## Danio rerio myl1 – Myosin, light chain 1, alkali; skeletal, fast

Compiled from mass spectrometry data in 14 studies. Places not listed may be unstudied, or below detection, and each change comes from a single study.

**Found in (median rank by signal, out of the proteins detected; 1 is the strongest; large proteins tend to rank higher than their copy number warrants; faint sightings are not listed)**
  larva — no. 14 of 3700 (2 studies, 9 to 18)
  larval trunk — no. 18 of 5700 (1 study)
  embryo — no. 80 of 4100 (2 studies, 72 to 89)
  brain — no. 84 of 800 (1 study)
  endothelial cells — no. 170 of 2000 (1 study)
  eye — no. 290 of 1700 (2 studies, 280 to 290)
  atrium — no. 580 of 5300 (1 study)
  retina — no. 300 of 1300 (1 study)
  testis — no. 420 of 1100 (1 study)
  liver — no. 340 of 700 (1 study)
  ventricle — no. 2700 of 5000 (1 study)

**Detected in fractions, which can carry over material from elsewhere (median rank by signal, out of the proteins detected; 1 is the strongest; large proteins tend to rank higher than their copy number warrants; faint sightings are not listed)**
  skeletal muscle, mitochondria — no. 24 of 1100 (1 study)
  lens, cortex — no. 310 of 1600 (1 study)
  lens, nucleus — no. 350 of 1500 (1 study)